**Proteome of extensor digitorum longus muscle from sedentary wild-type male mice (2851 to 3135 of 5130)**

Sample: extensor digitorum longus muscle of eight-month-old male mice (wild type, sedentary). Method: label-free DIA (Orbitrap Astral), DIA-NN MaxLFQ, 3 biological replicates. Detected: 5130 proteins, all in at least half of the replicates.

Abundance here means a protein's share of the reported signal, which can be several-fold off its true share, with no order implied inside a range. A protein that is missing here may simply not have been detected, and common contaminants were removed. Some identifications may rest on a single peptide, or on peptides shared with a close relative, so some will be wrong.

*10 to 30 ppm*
symbol	protein_id	protein
0610012G03Rik	A0A0J9YTR2	RIKEN cDNA 0610012G03 gene
Abcb6	Q9DC29	ATP-binding cassette sub-family B member 6
Abcf3	Q8K268	ATP-binding cassette sub-family F member 3
Abhd10	Q6PE15	Palmitoyl-protein thioesterase ABHD10, mitochondrial
Ablim1	Q8K4G5	Actin-binding LIM protein 1
Acox3	Q9EPL9	Peroxisomal acyl-coenzyme A oxidase 3
Adcy9	P51830	Adenylate cyclase type 9
Adprhl1	Q8BGK2	Inactive ADP-ribosyltransferase ARH2
Afg3l1	Q920A7	Mitochondrial inner membrane m-AAA protease component AFG3L1
Agfg1	Q8K2K6	Arf-GAP domain and FG repeat-containing protein 1
Agk	Q9ESW4	Acylglycerol kinase, mitochondrial
Akt1s1	Q9D1F4	Proline-rich AKT1 substrate 1
Aldh1l1	Q8R0Y6	Cytosolic 10-formyltetrahydrofolate dehydrogenase
Aldh3a2	P47740	Aldehyde dehydrogenase family 3 member A2
Alg1	Q921Q3	Chitobiosyldiphosphodolichol beta-mannosyltransferase
Alg3	Q8K2A8	Dol-P-Man:Man(5)GlcNAc(2)-PP-Dol alpha-1,3-mannosyltransferase
Ank2	Q8C8R3	Ankyrin-2
Apoe	P08226	Apolipoprotein E
Arhgef7	Q9ES28	Rho guanine nucleotide exchange factor 7
Armc6	Q8BNU0	Armadillo repeat-containing protein 6
Atg3	Q9CPX6	Ubiquitin-like-conjugating enzyme ATG3
Atg9a	Q68FE2	Autophagy-related protein 9A
Atxn10	P28658	Ataxin-10
Bnip1	Q6QD59	Vesicle transport protein SEC20
Bst2	Q8R2Q8	Bone marrow stromal antigen 2
C7	D3YXF5	Complement component C7
C8b	Q8BH35	Complement component C8 beta chain
C8g	Q8VCG4	Complement component C8 gamma chain
Ca14	Q9WVT6	Carbonic anhydrase 14
Cab39l	Q9DB16	Calcium-binding protein 39-like
Carhsp1	Q9CR86	Calcium-regulated heat stable protein 1
Casp12	O08736	Caspase-12
Cbfb	Q08024	Core-binding factor subunit beta
Cbx3	P23198	Chromobox protein homolog 3
Cc2d1b	Q8BRN9	Coiled-coil and C2 domain-containing protein 1B
Ccdc9	Q8VC31	Coiled-coil domain-containing protein 9
Ccdc90b	Q8C3X2	Coiled-coil domain-containing protein 90B, mitochondrial
Ccny	Q8BGU5	Cyclin-Y
Ccz1	Q8C1Y8	Vacuolar fusion protein CCZ1 homolog
Cd34	Q64314	Hematopoietic progenitor cell antigen CD34
Cdk5	P49615	Cyclin-dependent kinase 5
Cdk5rap3	Q99LM2	CDK5 regulatory subunit-associated protein 3
Cfd	P03953	Complement factor D
Cfi	Q61129	Complement factor I
Chm	Q9QXG2	Rab proteins geranylgeranyltransferase component A 1
Chmp2b	Q8BJF9	Charged multivesicular body protein 2b
Chtop	Q9CY57	Chromatin target of PRMT1 protein
Clec10a	P49300	C-type lectin domain family 10 member A
Cln5	Q3UMW8	Bis(monoacylglycero)phosphate synthase CLN5
Clns1a	Q61189	Methylosome subunit pICln
Col22a1	E9Q7P1	Collagen, type XXII, alpha 1
Colgalt1	Q8K297	Procollagen galactosyltransferase 1
Commd2	Q8BXC6	COMM domain-containing protein 2
Coro2b	Q8BH44	Coronin-2B
Cox17	P56394	Cytochrome c oxidase copper chaperone
Cr1l	Q64735	Complement component receptor 1-like protein
Cryl1	Q99KP3	Lambda-crystallin homolog
Ctdnep1	Q3TP92	CTD nuclear envelope phosphatase 1
Ctnnd1	P30999	Catenin delta-1
Ctsz	Q9WUU7	Cathepsin Z
Cyp20a1	Q8BKE6	Cytochrome P450 20A1
Cyp4b1	Q64462	Cytochrome P450 4B1
Cyp4f39	Q8BGU0	Cytochrome P450, family 4, subfamily f, polypeptide 39
Cyth1	Q9QX11	Cytohesin-1
Derl1	Q99J56	Derlin-1
Dgat1	Q9Z2A7	Diacylglycerol O-acyltransferase 1
Dhx29	Q6PGC1	ATP-dependent RNA helicase DHX29
Diablo	Q9JIQ3	Diablo IAP-binding mitochondrial protein
Dip2a	Q8BWT5	Disco-interacting protein 2 homolog A
Dnaaf5	B9EJR8	Dynein axonemal assembly factor 5
Dnajc10	Q9DC23	DnaJ homolog subfamily C member 10
Dnm3	Q8BZ98	Dynamin-3
Dnph1	Q80VJ3	5-hydroxymethyl-dUMP N-hydrolase
Dpagt1	P42867	UDP-N-acetylglucosamine--dolichyl-phosphate N-acetylglucosaminephosphotransferase
Dpp4	P28843	Dipeptidyl peptidase 4
Dpysl3	Q62188	Dihydropyrimidinase-related protein 3
Dtd1	Q9DD18	D-aminoacyl-tRNA deacylase 1
Eefsec	Q9JHW4	Selenocysteine-specific elongation factor
Eepd1	Q3TGW2	Endonuclease/exonuclease/phosphatase family domain-containing protein 1
Eif4g3	Q80XI3	Eukaryotic translation initiation factor 4 gamma 3
Eipr1	Q8K0G5	EARP and GARP complex-interacting protein 1
Enpp4	Q8BTJ4	Bis(5'-adenosyl)-triphosphatase enpp4
Epn1	Q80VP1	Epsin-1
Erc1	Q99MI1	ELKS/Rab6-interacting/CAST family member 1
Exoc3	Q6KAR6	Exocyst complex component 3
Exoc6	Q8R313	Exocyst complex component 6
Exoc7	O35250	Exocyst complex component 7
F10	O88947	Coagulation factor X
Fam98c	E9PYD1	Family with sequence similarity 98, member C
Fastkd2	Q922E6	FAST kinase domain-containing protein 2, mitochondrial
Fbxl4	Q8BH70	F-box/LRR-repeat protein 4
Fbxo22	Q78JE5	F-box only protein 22
Fdxr	Q61578	NADPH:adrenodoxin oxidoreductase, mitochondrial
Fgf13	P70377	Fibroblast growth factor 13
Filip1	Q9CS72	Filamin-A-interacting protein 1
Fyttd1	Q91Z49	UAP56-interacting factor
G6pdx	Q00612	Glucose-6-phosphate 1-dehydrogenase X
Galk1	Q9R0N0	Galactokinase
Gba1	P17439	Lysosomal acid glucosylceramidase
Gbf1	Q6DFZ1	Golgi-specific brefeldin A-resistance guanine nucleotide exchange factor 1
Gclc	P97494	Glutamate--cysteine ligase catalytic subunit
Gga1	Q8R0H9	ADP-ribosylation factor-binding protein GGA1
Glg1	Q61543	Golgi apparatus protein 1
Gnpat	P98192	Dihydroxyacetone phosphate acyltransferase
Gstt3	Q99L20	Glutathione S-transferase theta-3
Gucy1b1	O54865	Guanylate cyclase soluble subunit beta-1
H2-Q10	P01898	H-2 class I histocompatibility antigen, Q10 alpha chain
Hdac1/Hdac2	O09106	Histone deacetylase 1
Hdac2	P70288	Histone deacetylase 2
Hexb	P20060	Beta-hexosaminidase subunit beta
Higd1a	Q9JLR9	HIG1 domain family member 1A, mitochondrial
Hip1	Q8VD75	Huntingtin-interacting protein 1
Hmgn5	Q9JL35	High mobility group nucleosome-binding domain-containing protein 5
Hnrnpll	Q921F4	Heterogeneous nuclear ribonucleoprotein L-like
Hpcal1	P62748	Hippocalcin-like protein 1
Hprt1	P00493	Hypoxanthine-guanine phosphoribosyltransferase
Hsd11b1	P50172	11-beta-hydroxysteroid dehydrogenase 1
Hspa12a/Hspa12b	Q8K0U4	Heat shock 70 kDa protein 12A
Ifi35	Q9D8C4	Interferon-induced 35 kDa protein homolog
Igbp1	Q61249	Immunoglobulin-binding protein 1
Ik	Q9Z1M8	Protein Red
Imp3	Q921Y2	U3 small nucleolar ribonucleoprotein protein IMP3
Inpp1	P49442	Inositol polyphosphate 1-phosphatase
Ipo4	Q8VI75	Importin-4
Irgq	Q8VIM9	Immunity-related GTPase family Q protein
Isca1	Q9D924	Iron-sulfur cluster assembly 1 homolog, mitochondrial
Jmy	Q9QXM1	Junction-mediating and -regulatory protein
Kank2	Q8BX02	KN motif and ankyrin repeat domain-containing protein 2
Khdrbs1	Q60749	KH domain-containing, RNA-binding, signal transduction-associated protein 1
Klc1	O88447	Kinesin light chain 1
Lgals3bp	Q07797	Galectin-3-binding protein
Lpin1	Q91ZP3	Phosphatidate phosphatase LPIN1
Lrba	Q9ESE1	Lipopolysaccharide-responsive and beige-like anchor protein
Lrrc57	Q9D1G5	Leucine-rich repeat-containing protein 57
Ltbp4	Q8K4G1	Latent-transforming growth factor beta-binding protein 4
Lyrm1	Q9CQB7	LYR motif-containing protein 1
Mag	P20917	Myelin-associated glycoprotein
Man1a1	P45700	Mannosyl-oligosaccharide 1,2-alpha-mannosidase IA
Mat2b	Q99LB6	Methionine adenosyltransferase 2 subunit beta
Mcam	Q8R2Y2	Cell surface glycoprotein MUC18
Mcur1	Q9CXD6	Mitochondrial calcium uniporter regulator 1
Mlf2	Q99KX1	Myeloid leukemia factor 2
Mogs	Q80UM7	Mannosyl-oligosaccharide glucosidase
Mpp3	O88910	MAGUK p55 subfamily member 3
Mrpl15	Q9CPR5	Large ribosomal subunit protein uL15m
Mrpl35	Q9CQL6	Large ribosomal subunit protein bL35m
Mrpl43	Q99N89	Large ribosomal subunit protein mL43
Mrpl50	Q8VDT9	Large ribosomal subunit protein mL50
Mrps12	O35680	Small ribosomal subunit protein uS12m
Mrps14	Q9CR88	Small ribosomal subunit protein uS14m
Mrps21	P58059	Small ribosomal subunit protein bS21m
Mrps26	Q80ZS3	Small ribosomal subunit protein mS26
Mtif2	Q91YJ5	Translation initiation factor IF-2, mitochondrial
Mtor	Q9JLN9	Serine/threonine-protein kinase mTOR
Myg1	Q9JK81	MYG1 exonuclease
Naa35	Q6PHQ8	N-alpha-acetyltransferase 35, NatC auxiliary subunit
Naalad2	Q9CZR2	N-acetylated-alpha-linked acidic dipeptidase 2
Naga	Q9QWR8	Alpha-N-acetylgalactosaminidase
Necap1	Q9CR95	Adaptin ear-binding coat-associated protein 1
Nes	Q6P5H2	Nestin
Neurl2	Q9D0S4	Neuralized-like protein 2
Nfic	P70255	Nuclear factor 1 C-type
Ngly1	Q9JI78	Peptide-N(4)-(N-acetyl-beta-glucosaminyl)asparagine amidase
Nherf2	Q9JHL1	Na(+)/H(+) exchange regulatory cofactor NHE-RF2
Nhlrc2	Q8BZW8	NHL repeat-containing protein 2
Nmral1	Q8K2T1	NmrA-like family domain-containing protein 1
Nmrk2	Q9D7C9	Nicotinamide riboside kinase 2
Nop58	Q6DFW4	Nucleolar protein 58
Npc1	O35604	NPC intracellular cholesterol transporter 1
Nrm	Q8VC65	Nurim
Ntmt1	Q8R2U4	N-terminal Xaa-Pro-Lys N-methyltransferase 1
Ntpcr	Q9CQA9	Cancer-related nucleoside-triphosphatase homolog
Nubpl	Q9CWD8	Iron-sulfur cluster transfer protein NUBPL
Nup98	Q6PFD9	Nuclear pore complex protein Nup98-Nup96
Optn	Q8K3K8	Optineurin
Pakap	O54931	PALM2-AKAP2 fusion protein
Palm	Q9Z0P4	Paralemmin-1
Palmd	Q9JHU2	Palmdelphin
Parp4	E9PYK3	Protein mono-ADP-ribosyltransferase PARP4
Pbdc1	Q9D0B6	Protein PBDC1
Pcolce	Q61398	Procollagen C-endopeptidase enhancer 1
Pdcl	Q9DBX2	Phosducin-like protein
Pde4a/Pde4d	O89084	3',5'-cyclic-AMP phosphodiesterase 4A
Pde6d	O55057	Retinal rod rhodopsin-sensitive cGMP 3',5'-cyclic phosphodiesterase subunit delta
Pfkp	Q9WUA3	ATP-dependent 6-phosphofructokinase, platelet type
Pgpep1	Q9ESW8	Pyroglutamyl-peptidase 1
Pgrmc1	O55022	Membrane-associated progesterone receptor component 1
Phaf1	Q922R1	Phagosome assembly factor 1
Phlda3	Q9WV95	Pleckstrin homology-like domain family A member 3
Phyh	O35386	Phytanoyl-CoA dioxygenase, peroxisomal
Pi4k2a	Q2TBE6	Phosphatidylinositol 4-kinase type 2-alpha
Pip5k1c/Pip5k1a	O70161	Phosphatidylinositol 4-phosphate 5-kinase type-1 gamma
Plcd1	Q8R3B1	1-phosphatidylinositol 4,5-bisphosphate phosphodiesterase delta-1
Plgrkt	Q9D3P8	Plasminogen receptor (KT)
Plpp7	Q91WB2	Inactive phospholipid phosphatase 7
Pnkp	Q9JLV6	Bifunctional polynucleotide phosphatase/kinase
Pnpt1	Q8K1R3	Polyribonucleotide nucleotidyltransferase 1, mitochondrial
Pofut1	Q91ZW2	GDP-fucose protein O-fucosyltransferase 1
Polr2b	Q8CFI7	DNA-directed RNA polymerase II subunit RPB2
Ppih	Q9D868	Peptidyl-prolyl cis-trans isomerase H
Ppp1r12a	Q9DBR7	Protein phosphatase 1 regulatory subunit 12A
Prg2	Q61878	Bone marrow proteoglycan
Prpf3	Q922U1	U4/U6 small nuclear ribonucleoprotein Prp3
Prpf31	Q8CCF0	U4/U6 small nuclear ribonucleoprotein Prp31
Psmg2	Q9EST4	Proteasome assembly chaperone 2
Ptgfrn	Q9WV91	Prostaglandin F2 receptor negative regulator
Ptpn1	P35821	Tyrosine-protein phosphatase non-receptor type 1
Pym1	Q8CHP5	Partner of Y14 and mago
Qsox1	Q8BND5	Sulfhydryl oxidase 1
Rab3gap2	Q8BMG7	Rab3 GTPase-activating protein non-catalytic subunit
Rab9a	Q9R0M6	Ras-related protein Rab-9A
Ranbp2	Q9ERU9	E3 SUMO-protein ligase RanBP2
Rbm14	Q8C2Q3	RNA-binding protein 14
Rdh11	Q9QYF1	Retinol dehydrogenase 11
Rfesd	Q8K2P6	Rieske domain-containing protein
Rmnd1	Q8CI78	Required for meiotic nuclear division protein 1 homolog
Rnmt	Q9D0L8	mRNA cap guanine-N(7) methyltransferase
Rock1/Rock2	P70335	Rho-associated protein kinase 1
Rps6ka5	Q8C050	Ribosomal protein S6 kinase alpha-5
Rps6kb2	Q9Z1M4	Ribosomal protein S6 kinase beta-2
Rsl1d1	Q8BVY0	Ribosomal L1 domain-containing protein 1
Sacs	Q9JLC8	Sacsin
Saraf	Q8R3Q0	Store-operated calcium entry-associated regulatory factor
Sbf1	Q6ZPE2	Myotubularin-related protein 5
Sbspon	Q3UPR9	Somatomedin-B and thrombospondin type-1 domain-containing protein
Scamp1	Q8K021	Secretory carrier-associated membrane protein 1
Sdf2	Q9DCT5	Stromal cell-derived factor 2
Sec13	Q9D1M0	Protein SEC13 homolog
Septin5	Q9Z2Q6	Septin-5
Serpina3m	Q03734	Serine protease inhibitor A3M
Serpinb9	O08797	Leukocyte elastase inhibitor
Sf3a2	Q62203	Splicing factor 3A subunit 2
Sf3a3	Q9D554	Splicing factor 3A subunit 3
Sh3bgrl	Q9JJU8	Adapter Sh3bgrl
Sh3glb2	Q8R3V5	Endophilin-B2
Slc25a16	Q8C0K5	Solute carrier family 25 member 16
Slc25a25	A2ASZ8	Mitochondrial adenyl nucleotide antiporter SLC25A25
Slc25a35	Q5SWT3	Solute carrier family 25 member 35
Smc3	Q9CW03	Structural maintenance of chromosomes protein 3
Sncg	Q9Z0F7	Gamma-synuclein
Snx6/Snx5	Q6P8X1	Sorting nexin-6
Spcs2	Q9CYN2	Signal peptidase complex subunit 2
Srsf4	Q8VE97	Serine/arginine-rich splicing factor 4
Stk24	Q99KH8	Serine/threonine-protein kinase 24
Stom	P54116	Stomatin
Stxbp1	O08599	Syntaxin-binding protein 1
Supt5h	O55201	Transcription elongation factor SPT5
Susd2	Q9DBX3	Sushi domain-containing protein 2
Sync	Q9EPM5	Syncoilin
Tbc1d17	Q8BYH7	TBC1 domain family member 17
Tbc1d24	Q3UUG6	TBC1 domain family member 24
Tbce	Q8CIV8	Tubulin-specific chaperone E
Tbl2	Q9R099	Transducin beta-like protein 2
Tcea1	P10711	Transcription elongation factor A protein 1
Tdrd3	Q91W18	Tudor domain-containing protein 3
Tfb1m	Q8JZM0	Dimethyladenosine transferase 1, mitochondrial
Thnsl1	Q8BH55	Threonine synthase-like 1
Timm22	Q9CQ85	Mitochondrial import inner membrane translocase subunit Tim22
Timm29	Q8BGX2	Mitochondrial import inner membrane translocase subunit Tim29
Tm9sf3	Q9ET30	Transmembrane 9 superfamily member 3
Tm9sf4	Q8BH24	Transmembrane 9 superfamily member 4
Tmem186	Q9CR76	Transmembrane protein 186
Tnfaip2	Q61333	Tumor necrosis factor alpha-induced protein 2
Tns2	Q8CGB6	Tensin-2
Trappc12	Q8K2L8	Trafficking protein particle complex subunit 12
Trappc13	Q3TIR1	Trafficking protein particle complex subunit 13
Trappc2l	Q9JME7	Trafficking protein particle complex subunit 2-like protein
Trim7	Q923T7	E3 ubiquitin-protein ligase TRIM7
Trmt112	Q9DCG9	Multifunctional methyltransferase subunit TRM112-like protein
Txndc12	Q9CQU0	Thioredoxin domain-containing protein 12
U2af1	Q9D883	Splicing factor U2AF 35 kDa subunit
Ube2f	Q9CY34	NEDD8-conjugating enzyme UBE2F
Ube4b	Q9ES00	Ubiquitin conjugation factor E4 B
Ubxn6	Q99PL6	UBX domain-containing protein 6
Urgcp	Q5NCI0	Up-regulator of cell proliferation
Urod	P70697	Uroporphyrinogen decarboxylase
Vamp7	P70280	Vesicle-associated membrane protein 7
Vwf	Q8CIZ8	von Willebrand factor
Wdr12	Q9JJA4	Ribosome biogenesis protein WDR12
Wdr77	Q99J09	Methylosome protein WDR77
Wipi2	Q80W47	WD repeat domain phosphoinositide-interacting protein 2
Wwp1	Q8BZZ3	NEDD4-like E3 ubiquitin-protein ligase WWP1
Xpnpep3	B7ZMP1	Xaa-Pro aminopeptidase 3
Yju2b	Q9D516	Probable splicing factor YJU2B
Zbtb8os	Q505B7	Protein archease